# PSMB1 – Proteasome subunit beta, Gallus gallus

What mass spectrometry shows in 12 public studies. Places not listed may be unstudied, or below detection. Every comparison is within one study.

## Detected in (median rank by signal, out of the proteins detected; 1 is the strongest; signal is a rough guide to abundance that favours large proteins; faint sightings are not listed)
- brain  rank 350 of 6300 (1 study)
- chondrogenic micromass culture  rank 350 of 5900 (1 study)
- DT40 cells  rank 390 of 5100 (2 studies, 280 to 500)
- bursa of Fabricius (Gallus gallus with Reticuloendotheliosis virus)  rank 730 of 5600 (1 study)
- liver  rank 740 of 3300 (2 studies, 420 to 1100)
- blood plasma  rank 350 of 660 (1 study)
- embryonic fibroblasts  rank 720 of 2300 (1 study)
- breast muscle  rank 540 of 1300 (1 study)
- skeletal muscle  rank 540 of 1000 (1 study)
- midbrain  rank 1700 of 5800 (1 study)

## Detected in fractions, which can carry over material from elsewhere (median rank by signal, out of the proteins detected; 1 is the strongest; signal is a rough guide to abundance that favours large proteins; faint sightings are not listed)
- pectoralis major muscle, sarcoplasmic reticulum  rank 380 of 1700 (1 study)

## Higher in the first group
- chondrogenic micromass cultures from chicken embryonic limb bud chondroprogenitor cells; day 15 vs day 1 of chondrogenic culture: 1.6-fold (n=3)
- chondrogenic micromass cultures from chicken embryonic limb bud chondroprogenitor cells; day 6 vs day 1 of chondrogenic culture: 1.6-fold (n=3)

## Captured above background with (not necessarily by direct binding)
- pull-downs of centriolar satellites from sucrose gradient fractions of chicken DT40 cells expressing PCM1-GFP; anti-GFP pull-down of PCM1-GFP vs IgG control pull-down: 10-fold (n=5)